RAB26 (RAB26, member RAS onco family), Sus scrofa

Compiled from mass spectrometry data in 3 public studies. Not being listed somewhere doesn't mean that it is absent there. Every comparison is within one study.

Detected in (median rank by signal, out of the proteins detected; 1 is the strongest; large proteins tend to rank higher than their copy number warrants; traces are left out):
- pancreas | rank 2100 of 6900 (1 study)
- caudate nucleus | rank 1800 of 5100 (1 study)
- pituitary gland | rank 2100 of 6400 (1 study)